# l(2)37Bb (FAD-dependent oxidoreductase domain-containing protein 1 homolog), Drosophila melanogaster

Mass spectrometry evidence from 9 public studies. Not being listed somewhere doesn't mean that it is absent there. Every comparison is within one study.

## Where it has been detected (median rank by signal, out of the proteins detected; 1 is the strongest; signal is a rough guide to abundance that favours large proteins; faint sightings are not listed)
flight muscle | no. 1200 of 2200 (1 study)
testis | no. 2500 of 5700 (1 study)
head | no. 2600 of 5300 (3 studies, 2000 to 2700)
larva | no. 3000 of 5100 (2 studies, 2600 to 3300)
prepupa | no. 3700 of 6900 (1 study)

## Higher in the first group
fat body of third instar Drosophila melanogaster larvae; POLγ exonuclease-deficient mtDNA mutator vs tamas wild-type control: 2.3x (n=4)
dissected guts of adult female Drosophila melanogaster; P. entomophila infection (16 h) vs uninfected: 1.6x (n=5)

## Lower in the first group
indirect flight muscles of adult Drosophila melanogaster; salm knockdown vs wild type: 2.2x (n=2)

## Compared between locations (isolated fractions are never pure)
Drosophila melanogaster; jump muscle vs flight muscle: 6.4x lower (n=2)